LOC100797539, Uncharacterized protein, Glycine max [I1J8D4]

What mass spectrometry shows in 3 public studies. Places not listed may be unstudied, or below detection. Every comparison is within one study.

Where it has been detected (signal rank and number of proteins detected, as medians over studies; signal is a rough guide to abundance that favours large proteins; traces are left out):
  root — no. 1000 of 5500 (1 study)
  leaf — no. 2100 of 7200 (1 study)
  radicle — no. 2000 of 3100 (1 study)